== Staphylococcus aureus SAOUHSC_02460 – Aldo_ket_red domain-containing protein ==

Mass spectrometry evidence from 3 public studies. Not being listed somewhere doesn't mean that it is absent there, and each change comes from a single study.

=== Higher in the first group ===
* A549 cell infection environment vs TSB medium [ciprofloxacin-resistant Staphylococcus aureus (strain NCTC 8325 background)]: 2.8× (n=3)
* A549 cell infection environment vs TSB medium [ciprofloxacin-sensitive Staphylococcus aureus (strain NCTC 8325 background)]: 1.6× (n=3)
* 3.13 µM I16 vs DMSO, exponential phase [Staphylococcus aureus NCTC 8325 cultures in exponential growth phase]: 2× (n=3)
* 3.13 µM I16 vs DMSO, stationary phase [Staphylococcus aureus NCTC 8325 cultures in stationary growth phase]: 2.2× (n=3)

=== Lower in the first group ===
* ciprofloxacin-resistant vs ciprofloxacin-sensitive strain, both in TSB medium [ciprofloxacin-resistant Staphylococcus aureus (strain NCTC 8325 background) vs ciprofloxacin-sensitive Staphylococcus aureus (strain NCTC 8325 background)]: 2.1× (n=3)
* monensin-resistant mutant 1 vs susceptible parent strain [Staphylococcus aureus USA300 JE2 strains grown in Mueller-Hinton broth]: 1.3× (n=2)
* monensin-resistant mutant 2 vs susceptible parent strain [Staphylococcus aureus USA300 JE2 strains grown in Mueller-Hinton broth]: 2.1× (n=2)
* monensin-resistant mutant 3 vs susceptible parent strain [Staphylococcus aureus USA300 JE2 strains grown in Mueller-Hinton broth]: 2× (n=2)
* monensin-resistant mutant 4 vs susceptible parent strain [Staphylococcus aureus USA300 JE2 strains grown in Mueller-Hinton broth]: 2.4× (n=2)